Caenorhabditis elegans ule-4 (UPF0375 protein ule-4)

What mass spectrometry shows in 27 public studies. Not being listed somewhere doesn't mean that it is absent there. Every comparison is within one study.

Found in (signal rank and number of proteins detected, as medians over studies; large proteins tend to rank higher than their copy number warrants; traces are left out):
- whole body | no. 290 of 4700 (7 studies, 91 to 600)
- whole worm | no. 160 of 1400 (1 study)
- whole organism | no. 720 of 4100 (6 studies, 200 to 3300)
- adult worm | no. 580 of 2100 (1 study)
- whole animal | no. 1300 of 4700 (4 studies, 420 to 2600)
- young adult | no. 3300 of 5200 (2 studies, 3100 to 3400)

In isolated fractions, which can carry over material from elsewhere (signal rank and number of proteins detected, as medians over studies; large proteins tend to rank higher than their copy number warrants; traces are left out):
- whole-animal lysate, soluble fraction | no. 190 of 4000 (1 study)

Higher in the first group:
- adult day 10 vs adult day 1, in single whole adult Caenorhabditis elegans worms: 5.2x (n=10)
- adult day 5 vs adult day 1, in single whole adult Caenorhabditis elegans worms: 4.5x (n=11)
- GCN1 mutant vs wild type, young, in polysome fraction of Caenorhabditis elegans: 2.2x (n=3)
- day 15 vs day 1 of adulthood, wild type, in whole adult C. elegans worms: 4.2x (n=4)
- adult day 12 vs adult day 2, both control RNAi, in whole adult Caenorhabditis elegans worms fed E. coli HT115: 13x (n=5)

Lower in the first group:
- mobility class C vs mobility class A, in single whole aged Caenorhabditis elegans worms: 8.6x (n=10)
- mobility class C vs mobility class B, in single whole aged Caenorhabditis elegans worms: 8x (n=10)
- urolithin A vs untreated, in whole wild-type Caenorhabditis elegans nematodes: 2x (n=3)
- added Sip1 vs no added chaperone, in insoluble fraction of lysate from non-synchronized hsp-17 deletion Caenorhabditis elegans heated at 37 °C: 1.9x (n=4)
- ncl-1 RNAi vs control RNAi at adult day 12, in whole adult Caenorhabditis elegans worms fed E. coli HT115: 1.9x (n=5)

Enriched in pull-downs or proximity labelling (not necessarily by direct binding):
- mCherry::DRSH-1 pull-down vs wild-type control pull-down, in anti-RFP pull-downs from gravid adult Caenorhabditis elegans: 2.2x (n=4)
- SUTU-7::TurboID pull-down vs rab-3 promoter TurboID control pull-down, in streptavidin pull-downs from whole-worm lysates of Caenorhabditis elegans: 6.9x (n=3)
- SUTU-7::TurboID pull-down vs SEC-61.B TurboID control, in streptavidin pull-downs of biotinylated proteins from whole L4/young adult Caenorhabditis elegans MP3 strain: 3.7x (n=3)